== Proteins of liver from C57BL/6 male mice fed a normal-fat diet (rows 1–460 of 2761) ==

Male C57BL/6 mice were fed a normal-fat diet as the control group in a study of how high fructose corn syrup, added to a high-fat diet, affects fatty liver disease in obesity. Whole liver tissue was lysed in SDS buffer, digested with trypsin and measured by label-free mass spectrometry. High fructose corn syrup is a glucose and fructose sweetener, and the liver is the main site of fructose metabolism.

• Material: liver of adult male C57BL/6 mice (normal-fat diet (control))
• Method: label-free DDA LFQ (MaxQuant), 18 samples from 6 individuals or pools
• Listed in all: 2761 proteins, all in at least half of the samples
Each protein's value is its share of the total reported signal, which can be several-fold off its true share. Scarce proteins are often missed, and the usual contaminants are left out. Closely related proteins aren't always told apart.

Carbamoyl-phosphate synthase [ammonia], mitochondrial (Cps1): 8.1%; Argininosuccinate synthase (Ass1): 1.7%; Hemoglobin subunit beta-1 (Hbb-b1): 1.7%; Betaine--homocysteine S-methyltransferase 1 (Bhmt): 1.7%; Fructose-bisphosphate aldolase B (Aldob): 1.3%; Cytosolic 10-formyltetrahydrofolate dehydrogenase (Aldh1l1): 1.2%; Glutathione S-transferase P 1 (Gstp1/Gstp2): 1.2%; 3-ketoacyl-CoA thiolase, mitochondrial (Acaa2): 1.2%; Aldehyde dehydrogenase 1A1 (Aldh1a1): 1.1%; Carbonic anhydrase 3 (Ca3): 1.1%; Adenosylhomocysteinase (Ahcy): 1.1%; Fatty acid-binding protein, liver (Fabp1): 1%; Glyceraldehyde-3-phosphate dehydrogenase (Gapdh): 1%; Catalase (Cat): 0.99%; Glutathione S-transferase Mu 1 (Gstm1): 0.97%; Actin, cytoplasmic 2 (Actg1): 0.96%; ATP synthase F(1) complex catalytic subunit beta, mitochondrial (Atp5f1b): 0.95%; Hydroxymethylglutaryl-CoA synthase, mitochondrial (Hmgcs2): 0.92%; ATP synthase F(1) complex subunit alpha, mitochondrial (Atp5f1a): 0.87%; Aldehyde dehydrogenase, mitochondrial (Aldh2): 0.86%; Alcohol dehydrogenase 1 (Adh1): 0.82%.
Glutamate dehydrogenase 1, mitochondrial (Glud1): 0.76%; Albumin (Alb): 0.74%; Regucalcin (Rgn): 0.71%; Arginase-1 (Arg1): 0.68%; Peroxiredoxin-1 (Prdx1): 0.62%; Elongation factor 1-alpha 1 (Eef1a1): 0.61%; Histone H4 (H4c1): 0.59%; Aspartate aminotransferase, mitochondrial (Got2): 0.58%; Protein disulfide-isomerase (P4hb): 0.54%; Estradiol 17 beta-dehydrogenase 5 (Akr1c6): 0.53%; Fructose-1,6-bisphosphatase 1 (Fbp1): 0.53%; Hemoglobin subunit alpha (Hba): 0.52%; Sterol carrier protein 2 (Scp2): 0.5%; Uricase (Uox): 0.5%; Sarcosine dehydrogenase, mitochondrial (Sardh): 0.5%; Ornithine transcarbamylase, mitochondrial (Otc): 0.49%; Long-chain-fatty-acid--CoA ligase 1 (Acsl1): 0.48%; Superoxide dismutase [Cu-Zn] (Sod1): 0.47%; Pyruvate carboxylase, mitochondrial (Pc): 0.46%; 4-hydroxyphenylpyruvate dioxygenase (Hpd): 0.46%; Peroxisomal acyl-coenzyme A oxidase 1 (Acox1): 0.45%.
60 kDa heat shock protein, mitochondrial (Hspd1): 0.45%; Sorbitol dehydrogenase (Sord): 0.42%; Carboxylesterase 1D (Ces1d): 0.42%; Microsomal glutathione S-transferase 1 (Mgst1): 0.41%; L-lactate dehydrogenase A chain (Ldha): 0.41%; Alpha-enolase (Eno1): 0.4%; Endoplasmic reticulum chaperone BiP (Hspa5): 0.4%; Keratin, type II cytoskeletal 8 (Krt8): 0.39%; Glycine N-methyltransferase (Gnmt): 0.39%; ADP/ATP translocase 2 (Slc25a5): 0.39%; Major urinary protein 12 (Mup14): 0.38%; Malate dehydrogenase, cytoplasmic (Mdh1): 0.37%; Argininosuccinate lyase (Asl): 0.37%; Fatty acid synthase (Fasn): 0.37%; Keratin, type I cytoskeletal 18 (Krt18): 0.36%; Cytochrome b5 (Cyb5a): 0.36%; Bifunctional epoxide hydrolase 2 (Ephx2): 0.35%; Heat shock cognate 71 kDa protein (Hspa8): 0.34%; Trifunctional enzyme subunit alpha, mitochondrial (Hadha): 0.34%; Selenium-binding protein 2 (Selenbp2): 0.32%; 2-iminobutanoate/2-iminopropanoate deaminase (Rida): 0.31%.
Glycogen phosphorylase, liver form (Pygl): 0.3%; Methylmalonate-semialdehyde/malonate-semialdehyde dehydrogenase [acylating], mitochondrial (Aldh6a1): 0.3%; Histone H2B type 1-P (Hist1h2bp/H2bc12/H2bc4/…): 0.3%; Cytochrome P450 2C29 (Cyp2c29): 0.29%; S-adenosylmethionine synthase isoform type-1 (Mat1a): 0.29%; Electron transfer flavoprotein subunit alpha, mitochondrial (Etfa): 0.29%; Heat shock protein HSP 90-beta (Hsp90ab1): 0.28%; Fumarylacetoacetase (Fah): 0.28%; Peroxiredoxin-6 (Prdx6): 0.28%; Dimethylglycine dehydrogenase, mitochondrial (Dmgdh): 0.28%; Protein disulfide-isomerase A3 (Pdia3): 0.26%; Isocitrate dehydrogenase [NADP] cytoplasmic (Idh1): 0.26%; Carboxylesterase 3A (Ces3a): 0.26%; 3-ketoacyl-CoA thiolase A, peroxisomal (Acaa1a): 0.26%; Indolethylamine N-methyltransferase (Inmt): 0.26%; Glutathione S-transferase A3 (Gsta3): 0.25%; Peptidyl-prolyl cis-trans isomerase A (Ppia): 0.25%; Malate dehydrogenase, mitochondrial (Mdh2): 0.25%; Endoplasmin (Hsp90b1): 0.24%; Acetyl-CoA acetyltransferase, mitochondrial (Acat1): 0.24%; Electron transfer flavoprotein subunit beta (Etfb): 0.24%.
Triokinase/FMN cyclase (Tkfc): 0.24%; Alpha-aminoadipic semialdehyde dehydrogenase (Aldh7a1): 0.23%; Phosphoglycerate kinase 1 (Pgk1): 0.23%; Elongation factor 2 (Eef2): 0.23%; Phenylalanine-4-hydroxylase (Pah): 0.22%; UDP-glucuronosyltransferase 2B17 (Ugt2b17): 0.22%; Glutamine synthetase (Glul): 0.2%; Thiosulfate sulfurtransferase (Tst): 0.2%; Stress-70 protein, mitochondrial (Hspa9): 0.2%; Adenosine kinase (Adk): 0.2%; Succinate dehydrogenase [ubiquinone] flavoprotein subunit, mitochondrial (Sdha): 0.2%; Carboxylesterase 1F (Ces1f): 0.19%; Cytochrome P450 2E1 (Cyp2e1): 0.19%; Cystathionine gamma-lyase (Cth): 0.19%; Cytochrome P450 2C50 (Cyp2c50): 0.19%; Histone H3.3C (H3-5/H3-3a): 0.19%; Flavin-containing monooxygenase 5 (Fmo5): 0.19%; Cytochrome P450 3A11 (Cyp3a11): 0.18%; Peroxisomal multifunctional enzyme type 2 (Hsd17b4): 0.18%; Cytosol aminopeptidase (Lap3): 0.18%; Phosphoglucomutase-1 (Pgm1): 0.18%.
Histone H2A type 1-H (H2ac12/Hist1h2an/H2ac4/…): 0.18%; Glutathione peroxidase 1 (Gpx1): 0.18%; Ornithine aminotransferase, mitochondrial (Oat): 0.18%; Calreticulin (Calr): 0.18%; Cytochrome P450 2D26 (Cyp2d26): 0.17%; Electrogenic aspartate/glutamate antiporter SLC25A13, mitochondrial (Slc25a13): 0.17%; Formimidoyltransferase-cyclodeaminase (Ftcd): 0.17%; Triosephosphate isomerase (Tpi1): 0.17%; Cytochrome b-c1 complex subunit 2, mitochondrial (Uqcrc2): 0.17%; Peroxisomal bifunctional enzyme (Ehhadh): 0.17%; Urocanate hydratase (Uroc1): 0.16%; Homogentisate 1,2-dioxygenase (Hgd): 0.16%; Trifunctional enzyme subunit beta, mitochondrial (Hadhb): 0.16%; Tubulin alpha-1C chain (Tuba1c): 0.16%; Delta-1-pyrroline-5-carboxylate dehydrogenase, mitochondrial (Aldh4a1): 0.16%; Tubulin beta-4B chain (Tubb4b/Tubb4a): 0.16%; Serotransferrin (Tf): 0.16%; 4-trimethylaminobutyraldehyde dehydrogenase (Aldh9a1): 0.16%; RDH16 family member 1 (Rdh16f1): 0.16%; C-1-tetrahydrofolate synthase, cytoplasmic (Mthfd1): 0.16%; Transitional endoplasmic reticulum ATPase (Vcp): 0.15%.
Epoxide hydrolase 1 (Ephx1): 0.15%; 3-hydroxyanthranilate 3,4-dioxygenase (Haao): 0.15%; Aconitate hydratase, mitochondrial (Aco2): 0.15%; Nucleoside diphosphate kinase B (Nme2): 0.15%; Maleylacetoacetate isomerase (Gstz1): 0.14%; Aldo-keto reductase family 1 member A1 (Akr1a1): 0.14%; Alcohol dehydrogenase class-3 (Adh5): 0.14%; Acyl-coenzyme A synthetase ACSM1, mitochondrial (Acsm1): 0.14%; 3-hydroxyacyl-CoA dehydrogenase type-2 (Hsd17b10): 0.14%; Cytochrome P450 2F2 (Cyp2f2): 0.13%; Aspartate aminotransferase, cytoplasmic (Got1): 0.13%; Clathrin heavy chain 1 (Cltc): 0.13%; Long-chain fatty acid transport protein 2 (Slc27a2): 0.13%; Enoyl-CoA hydratase, mitochondrial (Echs1): 0.13%; Short-chain specific acyl-CoA dehydrogenase, mitochondrial (Acads): 0.13%; 2-aminomuconic semialdehyde dehydrogenase (Aldh8a1): 0.13%; Cytoplasmic aconitate hydratase (Aco1): 0.13%; glutathione transferase (Gm20441): 0.13%; Myosin-9 (Myh9): 0.13%; Very long-chain specific acyl-CoA dehydrogenase, mitochondrial (Acadvl): 0.12%; Alpha-aminoadipic semialdehyde synthase, mitochondrial (Aass): 0.12%.
D-dopachrome decarboxylase (Ddt): 0.12%; Ubiquitin-ribosomal protein eS31 fusion protein (Rps27a/Uba52/Ubb/…): 0.12%; Lactoylglutathione lyase (Glo1): 0.12%; Transketolase (Tkt): 0.12%; Histidine ammonia-lyase (Hal): 0.12%; Long-chain specific acyl-CoA dehydrogenase, mitochondrial (Acadl): 0.12%; Succinate--CoA ligase [GDP-forming] subunit beta, mitochondrial (Suclg2): 0.12%; Medium-chain acyl-CoA ligase ACSF2, mitochondrial (Acsf2): 0.12%; Glycerol-3-phosphate dehydrogenase [NAD(+)], cytoplasmic (Gpd1): 0.12%; Aldo-keto reductase family 1 member D1 (Akr1d1): 0.12%; Medium-chain specific acyl-CoA dehydrogenase, mitochondrial (Acadm): 0.12%; Cytochrome b-c1 complex subunit 1, mitochondrial (Uqcrc1): 0.12%; Microsomal triglyceride transfer protein large subunit (Mttp): 0.12%; Membrane-associated progesterone receptor component 1 (Pgrmc1): 0.12%; Fumarate hydratase, mitochondrial (Fh): 0.11%; NADH-cytochrome b5 reductase 3 (Cyb5r3): 0.11%; UTP--glucose-1-phosphate uridylyltransferase (Ugp2): 0.11%; Electron transfer flavoprotein-ubiquinone oxidoreductase, mitochondrial (Etfdh): 0.11%; Retinol dehydrogenase 7 (Rdh7): 0.11%; 10 kDa heat shock protein, mitochondrial (Hspe1): 0.11%; S-formylglutathione hydrolase (Esd): 0.11%.
Sulfotransferase 2A8 (Sult2a8): 0.11%; Putative protein-lysine deacylase ABHD14B (Abhd14b): 0.1%; Hydroxyacyl-coenzyme A dehydrogenase, mitochondrial (Hadh): 0.1%; Enoyl-CoA delta isomerase 1, mitochondrial (Eci1): 0.1%; Alpha-actinin-4 (Actn4): 0.1%; Cytochrome P450 2D9 (Cyp2d9): 0.1%; ATP synthase peripheral stalk subunit OSCP, mitochondrial (Atp5po): 0.1%; UDP-glucuronosyltransferase (Ugt2b34): 0.1%; Aldehyde oxidase 3 (Aox3): 0.1%; Cytochrome P450 1A2 (Cyp1a2): 0.1%; ATP synthase F(1) complex subunit gamma, mitochondrial (Atp5f1c): 0.1%; Pyruvate kinase PKLR (Pklr): 0.1%; Peptidyl-prolyl cis-trans isomerase B (Ppib): 0.1%; Cytochrome c oxidase subunit 2 (Mtco2): 0.1%; Glutaryl-CoA dehydrogenase, mitochondrial (Gcdh): 0.099%; Dihydropteridine reductase (Qdpr): 0.099%; Peroxiredoxin-4 (Prdx4): 0.099%; 4-aminobutyrate aminotransferase, mitochondrial (Abat): 0.099%; Acetyl-Coenzyme A acetyltransferase 3 (Acat3): 0.098%; Non-selective voltage-gated ion channel VDAC1 (Vdac1): 0.098%; Calmodulin-3 (Calm3/Calm2/Calm1): 0.098%.
Glycogen debranching enzyme (Agl): 0.098%; 2,4-dienoyl-CoA reductase [(3E)-enoyl-CoA-producing], mitochondrial (Decr1): 0.098%; SEC14-like protein 2 (Sec14l2): 0.098%; UDP-glucuronosyltransferase 1A1 (Ugt1a1): 0.096%; L-gulonolactone oxidase (Gulo): 0.095%; Prohibitin-2 (Phb2): 0.094%; 11-beta-hydroxysteroid dehydrogenase 1 (Hsd11b1): 0.094%; Small ribosomal subunit protein RACK1 (Rack1): 0.094%; Protein disulfide-isomerase A4 (Pdia4): 0.093%; Long-chain fatty acid transport protein 5 (Slc27a5): 0.092%; Aldehyde dehydrogenase family 3 member A2 (Aldh3a2): 0.091%; Glycine N-acyltransferase (Glyat): 0.091%; Histone H1.4 (H1-4): 0.091%; Prohibitin 1 (Phb1): 0.091%; Isovaleryl-CoA dehydrogenase, mitochondrial (Ivd): 0.09%; D-beta-hydroxybutyrate dehydrogenase, mitochondrial (Bdh1): 0.089%; Annexin A6 (Anxa6): 0.089%; ATP-binding cassette sub-family D member 3 (Abcd3): 0.088%; 14-3-3 protein epsilon (Ywhae): 0.087%; Small ribosomal subunit protein uS3 (Rps3): 0.087%; Arylacetamide deacetylase (Aadac): 0.086%.
ATP-citrate synthase (Acly): 0.086%; Eukaryotic initiation factor 4A-I (Eif4a1): 0.086%; Large ribosomal subunit protein uL4 (Rpl4): 0.085%; NADPH--cytochrome P450 reductase (Por): 0.084%; Ras GTPase-activating-like protein IQGAP2 (Iqgap2): 0.084%; Phenazine biosynthesis-like domain-containing protein 2 (Pbld2): 0.084%; 3-alpha-hydroxysteroid dehydrogenase type 1 (Akr1c14): 0.084%; Glyoxylate reductase/hydroxypyruvate reductase (Grhpr): 0.083%; UDP-glucose 6-dehydrogenase (Ugdh): 0.082%; Staphylococcal nuclease domain-containing protein 1 (Snd1): 0.082%; Complex I assembly factor ACAD9, mitochondrial (Acad9): 0.082%; Solute carrier family 25 member 3 (Slc25a3): 0.082%; 3-ketoacyl-CoA thiolase B, peroxisomal (Acaa1b): 0.082%; Isocitrate dehydrogenase [NADP], mitochondrial (Idh2): 0.082%; ATP synthase peripheral stalk subunit b, mitochondrial (Atp5pb): 0.08%; Ferritin light chain 1 (Ftl1): 0.079%; Small ribosomal subunit protein uS2 (Rpsa): 0.079%; Heterogeneous nuclear ribonucleoproteins A2/B1 (Hnrnpa2b1): 0.079%; Serine hydroxymethyltransferase, cytosolic (Shmt1): 0.079%; Sterol 26-hydroxylase, mitochondrial (Cyp27a1): 0.079%; Complement C3 (C3): 0.079%.
Amine oxidase [flavin-containing] B (Maob): 0.078%; Pyrethroid hydrolase Ces2a (Ces2a): 0.078%; Protein NDRG2 (Ndrg2): 0.077%; Aldehyde dehydrogenase, cytosolic 1 (Aldh1a7): 0.077%; Liver carboxylesterase 1 (Ces1): 0.077%; Aldo-keto reductase family 1 member C13 (Akr1c13): 0.076%; Peroxiredoxin-5, mitochondrial (Prdx5): 0.076%; Glutathione S-transferase theta-1 (Gstt1): 0.076%; Large ribosomal subunit protein eL6 (Rpl6): 0.076%; Large ribosomal subunit protein uL30 (Rpl7): 0.076%; Dihydrolipoyl dehydrogenase, mitochondrial (Dld): 0.076%; Carnitine O-palmitoyltransferase 2, mitochondrial (Cpt2): 0.075%; 2-hydroxyacyl-CoA lyase 1 (Hacl1): 0.074%; Cytochrome c oxidase subunit 4 isoform 1, mitochondrial (Cox4i1): 0.074%; Dihydropyrimidinase (Dpys): 0.074%; Cytochrome P450 2A12 (Cyp2a12): 0.074%; Succinate--CoA ligase [ADP/GDP-forming] subunit alpha, mitochondrial (Suclg1): 0.073%; Large ribosomal subunit protein P2 (Rplp2): 0.073%; Elongation factor Tu, mitochondrial (Tufm): 0.072%; ATP synthase peripheral stalk subunit d, mitochondrial (Atp5pd): 0.071%; Phosphoglycerate mutase 1 (Pgam1): 0.071%.
UDP-glucuronosyltransferase (Ugt2b1): 0.07%; Small ribosomal subunit protein uS4 (Rps9): 0.07%; Succinate dehydrogenase [ubiquinone] iron-sulfur subunit, mitochondrial (Sdhb): 0.07%; Propionyl-CoA carboxylase alpha chain, mitochondrial (Pcca): 0.07%; Small ribosomal subunit protein uS5 (Rps2): 0.069%; Apoptosis-inducing factor 1, mitochondrial (Aifm1): 0.069%; 17-beta-hydroxysteroid dehydrogenase 13 (Hsd17b13): 0.069%; Citrate synthase, mitochondrial (Cs): 0.069%; Serine hydrolase BPHL (Bphl): 0.068%; Large ribosomal subunit protein eL8 (Rpl7a): 0.068%; Cytochrome P450 2D10 (Cyp2d10): 0.067%; Elongation factor 1-gamma (Eef1g): 0.067%; Large ribosomal subunit protein uL3 (Rpl3): 0.067%; Carbonyl reductase [NADPH] 1 (Cbr1): 0.067%; NADH-ubiquinone oxidoreductase 75 kDa subunit, mitochondrial (Ndufs1): 0.067%; NADP-dependent malic enzyme (Me1): 0.067%; Superoxide dismutase [Mn], mitochondrial (Sod2): 0.067%; ATP synthase F(1) complex subunit delta, mitochondrial (Atp5f1d): 0.067%; Inorganic pyrophosphatase (Ppa1): 0.067%; Cysteine sulfinic acid decarboxylase (Csad): 0.066%; Serine hydroxymethyltransferase, mitochondrial (Shmt2): 0.066%.
Mitochondrial carnitine/acylcarnitine carrier protein (Slc25a20): 0.066%; Small ribosomal subunit protein eS8 (Rps8): 0.065%; Long-chain-fatty-acid--CoA ligase 5 (Acsl5): 0.065%; Phosphatidylethanolamine-binding protein 1 (Pebp1): 0.065%; Catechol O-methyltransferase (Comt): 0.065%; Rab GDP dissociation inhibitor beta (Gdi2): 0.064%; Spectrin alpha chain, non-erythrocytic 1 (Sptan1): 0.064%; Actin, alpha skeletal muscle (Acta1): 0.064%; Peroxisomal coenzyme A diphosphatase NUDT7 (Nudt7): 0.064%; Vigilin (Hdlbp): 0.064%; Apolipoprotein E (Apoe): 0.063%; Murinoglobulin-1 (Mug1): 0.062%; Ester hydrolase C11orf54 homolog (Q91V76): 0.062%; Sulfite oxidase, mitochondrial (Suox): 0.062%; Pregnancy zone protein (Pzp): 0.061%; Thioredoxin (Txn): 0.061%; Succinate--CoA ligase [ADP-forming] subunit beta, mitochondrial (Sucla2): 0.061%; Ribosome-binding protein 1 (Rrbp1): 0.061%; Alpha-1-antitrypsin 1-4 (Serpina1d): 0.061%; Thiol S-methyltransferase TMT1B (Tmt1b): 0.061%; Annexin A5 (Anxa5): 0.061%.
1,4-alpha-glucan-branching enzyme (Gbe1): 0.061%; Small ribosomal subunit protein uS13 (Rps18): 0.06%; Small ribosomal subunit protein eS1 (Rps3a): 0.06%; Dolichyl-diphosphooligosaccharide--protein glycosyltransferase subunit 1 (Rpn1): 0.06%; NAD(P) transhydrogenase, mitochondrial (Nnt): 0.06%; Peroxisomal trans-2-enoyl-CoA reductase (Pecr): 0.06%; UDP-glucuronosyltransferase 2A3 (Ugt2a3): 0.059%; Large ribosomal subunit protein uL10 (Rplp0): 0.059%; Alanine aminotransferase 1 (Gpt): 0.059%; Protein NipSnap homolog 1 (Nipsnap1): 0.059%; Dihydropyrimidine dehydrogenase [NADP(+)] (Dpyd): 0.059%; Cytochrome c, somatic (Cycs): 0.059%; Probable imidazolonepropionase (Amdhd1): 0.059%; Apolipoprotein A-I (Apoa1): 0.059%; Pterin-4-alpha-carbinolamine dehydratase (Pcbd1): 0.059%; Mitochondrial amidoxime reducing component 2 (Mtarc2): 0.058%; Cystathionine beta-synthase (Cbs): 0.058%; Sepiapterin reductase (Spr): 0.058%; Glucose-6-phosphate isomerase (Gpi): 0.057%; Small ribosomal subunit protein eS4 (Rps4x): 0.057%; Alanine--glyoxylate aminotransferase (Agxt): 0.057%.
Profilin-1 (Pfn1): 0.057%; Sodium/potassium-transporting ATPase subunit alpha-1 (Atp1a1): 0.057%; Flavin reductase (NADPH) (Blvrb): 0.057%; Small ribosomal subunit protein uS9 (Rps16): 0.056%; Sulfotransferase (Sult1a1): 0.056%; Calnexin (Canx): 0.056%; 3-hydroxyisobutyrate dehydrogenase, mitochondrial (Hibadh): 0.056%; Peroxiredoxin-2 (Prdx2): 0.055%; Glycine N-acyltransferase-like protein (Gm4952): 0.055%; Choline dehydrogenase, mitochondrial (Chdh): 0.055%; Hydroxymethylglutaryl-CoA lyase, mitochondrial (Hmgcl): 0.055%; UDP-glucuronosyltransferase (Ugt2b36): 0.055%; Protein disulfide-isomerase A6 (Pdia6): 0.054%; Nicotinate-nucleotide pyrophosphorylase [carboxylating] (Qprt): 0.054%; Acyl-CoA-binding protein (Dbi): 0.053%; Ubiquitin-like modifier-activating enzyme 1 (Uba1): 0.052%; Radixin (Rdx): 0.052%; Ketohexokinase (Khk): 0.052%; Cytochrome b5 type B (Cyb5b): 0.052%; Talin-1 (Tln1): 0.052%; Heterogeneous nuclear ribonucleoprotein K (Hnrnpk): 0.051%.
Small ribosomal subunit protein uS17 (Rps11): 0.051%; Mitochondrial peptide methionine sulfoxide reductase (Msra): 0.05%; Aldehyde dehydrogenase X, mitochondrial (Aldh1b1): 0.05%; Probable D-lactate dehydrogenase, mitochondrial (Ldhd): 0.05%; Alanine--glyoxylate aminotransferase 2, mitochondrial (Agxt2): 0.049%; Leucine-rich PPR motif-containing protein, mitochondrial (Lrpprc): 0.049%; Thioredoxin-dependent peroxide reductase, mitochondrial (Prdx3): 0.049%; Heat shock protein HSP 90-alpha (Hsp90aa1): 0.049%; 14-3-3 protein zeta/delta (Ywhaz): 0.049%; MICOS complex subunit Mic60 (Immt): 0.048%; Filamin-B (Flnb): 0.048%; Carboxymethylenebutenolidase homolog (Cmbl): 0.048%; Hypoxia up-regulated protein 1 (Hyou1): 0.048%; Glycogen [starch] synthase, liver (Gys2): 0.048%; Small ribosomal subunit protein eS7 (Rps7): 0.047%; Kynurenine 3-monooxygenase (Kmo): 0.047%; START domain-containing protein 10 (Stard10): 0.047%; Large ribosomal subunit protein uL1 (Rpl10a): 0.047%; Prelamin-A/C (Lmna): 0.047%; Omega-amidase NIT2 (Nit2): 0.047%; Propionyl-CoA carboxylase beta chain, mitochondrial (Pccb): 0.046%.
Cytochrome P450 2A5 (Cyp2a5/Cyp2a4): 0.046%; Dehydrogenase/reductase SDR family member 4 (Dhrs4): 0.046%; Large ribosomal subunit protein eL18 (Rpl18): 0.046%; Mitochondrial dicarboxylate carrier (Slc25a10): 0.046%; Neutral alpha-glucosidase AB (Ganab): 0.046%; Cofilin-1 (Cfl1): 0.046%; GTP:AMP phosphotransferase AK3, mitochondrial (Ak3): 0.045%; Serum paraoxonase/arylesterase 1 (Pon1): 0.045%; Large ribosomal subunit protein uL18 (Rpl5): 0.045%; Glycine N-acyltransferase-like protein Keg1 (Keg1): 0.045%; Large ribosomal subunit protein eL14 (Rpl14): 0.045%; Eukaryotic translation initiation factor 5A-1 (Eif5a): 0.045%; Dolichyl-diphosphooligosaccharide--protein glycosyltransferase subunit 2 (Rpn2): 0.044%; Farnesyl pyrophosphate synthase (Fdps): 0.044%; 4-hydroxy-2-oxoglutarate aldolase, mitochondrial (Hoga1): 0.044%; Aflatoxin B1 aldehyde reductase member 2 (Akr7a2): 0.044%; UDP-glucuronosyltransferase 1A6 (Ugt1a6): 0.044%; Cytochrome P450 2C54 (Cyp2c54): 0.044%; Acyl-CoA dehydrogenase family member 11 (Acad11): 0.043%; Bifunctional glutamate/proline--tRNA ligase (Eprs1): 0.043%; Parkinson disease protein 7 homolog (Park7): 0.043%.
Cytochrome c1, heme protein, mitochondrial (Cyc1): 0.043%; Lipoamide acyltransferase component of branched-chain alpha-keto acid dehydrogenase complex, mitochondrial (Dbt): 0.043%; Methylcrotonoyl-CoA carboxylase subunit alpha, mitochondrial (Mccc1): 0.043%; Flavin-containing monooxygenase 1 (Fmo1): 0.043%; T-complex protein 1 subunit beta (Cct2): 0.043%; Peroxisomal acyl-coenzyme A oxidase 2 (Acox2): 0.042%; UDP-glucuronosyltransferase 1-2 (Ugt1a2): 0.042%; Delta-aminolevulinic acid dehydratase (Alad): 0.042%; L-serine dehydratase/L-threonine deaminase (Sds): 0.042%; von Willebrand factor A domain-containing protein 8 (Vwa8): 0.042%; Polyadenylate-binding protein 1 (Pabpc1): 0.042%; Proline dehydrogenase 1, mitochondrial (Prodh): 0.042%; Dihydrolipoyllysine-residue acetyltransferase component of pyruvate dehydrogenase complex, mitochondrial (Dlat): 0.042%; 2-oxoglutarate dehydrogenase complex component E1 (Ogdh): 0.042%; Aspartate--tRNA ligase, cytoplasmic (Dars1): 0.042%; Cytochrome c oxidase subunit 5A, mitochondrial (Cox5a): 0.042%; 3 beta-hydroxysteroid dehydrogenase/Delta 5-->4-isomerase type 3 (Hsd3b3): 0.042%; Cathepsin B (Ctsb): 0.042%; Glutamate--cysteine ligase catalytic subunit (Gclc): 0.042%; Quinone oxidoreductase (Cryz): 0.041%; Adenylate kinase 2, mitochondrial (Ak2): 0.041%.
NADH dehydrogenase [ubiquinone] flavoprotein 1, mitochondrial (Ndufv1): 0.041%; Methanethiol oxidase (Selenbp1): 0.04%; Transaldolase (Taldo1): 0.04%; UDP-glucuronosyltransferase 3A2 (Ugt3a2): 0.04%; Aspartate dehydrogenase domain-containing protein (Aspdh): 0.04%; Trans-1,2-dihydrobenzene-1,2-diol dehydrogenase (Dhdh): 0.04%; Plectin (Plec): 0.04%; 3-hydroxyisobutyryl-CoA hydrolase, mitochondrial (Hibch): 0.039%; T-complex protein 1 subunit gamma (Cct3): 0.039%; Glutathione S-transferase kappa 1 (Gstk1): 0.039%; T-complex protein 1 subunit alpha (Tcp1): 0.039%; Phosphoenolpyruvate carboxykinase, cytosolic [GTP] (Pck1): 0.039%; Serine (or cysteine) peptidase inhibitor, clade A, member 3K (Serpina3k): 0.039%; Heme-binding protein 1 (Hebp1): 0.039%; Plastin-2 (Lcp1): 0.039%; Dihydrolipoyllysine-residue succinyltransferase component of 2-oxoglutarate dehydrogenase complex, mitochondrial (Dlst): 0.039%; Heat shock protein 75 kDa, mitochondrial (Trap1): 0.039%; Heterogeneous nuclear ribonucleoprotein A3 (Hnrnpa3): 0.038%; Protein-glutamine gamma-glutamyltransferase 2 (Tgm2): 0.038%; Cytochrome P450 3A13 (Cyp3a13): 0.038%; Small ribosomal subunit protein uS15 (Rps13): 0.038%.
Lon protease homolog, mitochondrial (Lonp1): 0.038%; Peroxisomal 2,4-dienoyl-CoA reductase [(3E)-enoyl-CoA-producing] (Decr2): 0.038%; Large ribosomal subunit protein uL11 (Rpl12): 0.038%; Phenazine biosynthesis-like domain-containing protein 1 (Pbld1): 0.038%; Heat shock 70 kDa protein 4 (Hspa4): 0.037%; Methylmalonyl-CoA mutase, mitochondrial (Mmut): 0.037%; Small ribosomal subunit protein uS10 (Rps20): 0.037%; Glutaminase liver isoform, mitochondrial (Gls2): 0.037%; Glutathione S-transferase Mu 2 (Gstm2): 0.037%; Prolow-density lipoprotein receptor-related protein 1 (Lrp1): 0.037%; Glutamine amidotransferase-like class 1 domain-containing protein 3, mitochondrial (Gatd3): 0.036%; Mitochondrial ornithine transporter 1 (Slc25a15): 0.036%; T-complex protein 1 subunit theta (Cct8): 0.036%; Methylcrotonoyl-CoA carboxylase beta chain, mitochondrial (Mccc2): 0.036%; Heterogeneous nuclear ribonucleoprotein U (Hnrnpu): 0.036%; Carnitine O-palmitoyltransferase 1, liver isoform (Cpt1a): 0.036%; Coatomer subunit alpha (Copa): 0.035%; Enoyl-CoA hydratase domain-containing protein 2, mitochondrial (Echdc2): 0.035%; Transthyretin (Ttr): 0.035%; Mitochondrial carrier homolog 2 (Mtch2): 0.035%; Major urinary protein 20 (Mup20): 0.035%.
Ribosyldihydronicotinamide dehydrogenase [quinone] (Nqo2): 0.035%; Kynureninase (Kynu): 0.035%; Cathepsin D (Ctsd): 0.035%; 5-oxoprolinase (Oplah): 0.035%; Mitochondrial amidoxime-reducing component 1 (Mtarc1): 0.035%; Elongation factor 1-delta (Eef1d): 0.034%; Asialoglycoprotein receptor 1 (Asgr1): 0.034%; Large ribosomal subunit protein eL27 (Rpl27): 0.034%; Adenosine 5'-monophosphoramidase HINT1 (Hint1): 0.034%; Small ribosomal subunit protein eS6 (Rps6): 0.034%; Proliferation-associated protein 2G4 (Pa2g4): 0.034%; Cytochrome P450 4A12A (Cyp4a12a): 0.034%; Peroxisomal sarcosine oxidase (Pipox): 0.034%; Small COPII coat GTPase SAR1B (Sar1b): 0.033%; Endoribonuclease LACTB2 (Lactb2): 0.033%; Cytoplasmic dynein 1 heavy chain 1 (Dync1h1): 0.033%; NADH dehydrogenase [ubiquinone] 1 alpha subcomplex subunit 9, mitochondrial (Ndufa9): 0.033%; 2-oxoisovalerate dehydrogenase subunit alpha, mitochondrial (Bckdha): 0.033%; Vinculin (Vcl): 0.033%.

The top of the list is hepatocyte metabolism. It includes the urea cycle enzymes carbamoyl-phosphate synthase 1, argininosuccinate synthase, ornithine transcarbamylase and arginase-1, and methyl-group enzymes such as Bhmt, Ahcy, Gnmt and Aldh1l1. Hemoglobin chains rank high because residual blood remains in the tissue. The 18 replicates come from 6 mice, each liver measured three times by the mass spectrometer.